== Intraflagellar transport protein 122 homolog (TCDM_01135) in Trypanosoma cruzi [V5BQE7] ==

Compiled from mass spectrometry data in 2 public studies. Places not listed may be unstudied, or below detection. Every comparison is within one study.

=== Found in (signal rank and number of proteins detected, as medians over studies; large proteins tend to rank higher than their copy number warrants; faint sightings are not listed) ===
cultured cells (Trypanosoma cruzi with Rattus norvegicus) | rank 710 of 3100 (1 study)
cultured cells | rank 1000 of 3400 (2 studies, 1000 to 1100)

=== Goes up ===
Trypanosoma cruzi Sylvio X10 metacyclic trypomastigotes purified from culture vs Trypanosoma cruzi Sylvio X10 epimastigotes from axenic culture; metacyclic trypomastigotes vs epimastigotes: 1.9-fold (n=4)
Trypanosoma cruzi Sylvio X10 amastigotes purified from infected H9-C2 cardiomyocyte cultures vs Trypanosoma cruzi Sylvio X10 epimastigotes from axenic culture; amastigotes vs epimastigotes: 1.5-fold (n=4)